Title: sspB (Small, acid-soluble spore protein beta) in Clostridioides difficile

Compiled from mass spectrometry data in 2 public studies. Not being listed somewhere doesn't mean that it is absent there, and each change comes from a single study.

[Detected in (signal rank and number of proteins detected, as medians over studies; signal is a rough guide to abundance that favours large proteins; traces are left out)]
• cultured cells  rank 200 of 1900 (1 study)

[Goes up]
• spores vs vegetative cells — spores of Clostridioides difficile 630 vs vegetative cells of Clostridioides difficile 630 grown in culture — 760-fold (n=3)

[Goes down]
• co-culture with Agathobacter rectalis vs mono-culture — Clostridioides difficile 630 grown anaerobically in mGAM medium — quantified only in mono-culture (n=4)